PPOX – Protoporphyrinogen oxidase in Bos taurus [P56602]

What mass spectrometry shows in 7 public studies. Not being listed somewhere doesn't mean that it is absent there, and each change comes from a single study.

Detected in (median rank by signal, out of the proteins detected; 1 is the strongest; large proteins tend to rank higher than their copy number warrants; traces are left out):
- kidney; no. 1800 of 5200 (1 study)
- sperm; no. 1400 of 2500 (1 study)
- anterior pituitary; no. 2300 of 3800 (1 study)
- myoblasts; no. 2600 of 4800 (1 study)
- granulosa cells; no. 2700 of 4100 (1 study)
- testis; no. 2800 of 4400 (1 study)

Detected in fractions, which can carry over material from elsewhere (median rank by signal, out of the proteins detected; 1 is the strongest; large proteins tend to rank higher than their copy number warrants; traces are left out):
- heart, mitochondria; no. 910 of 3500 (1 study)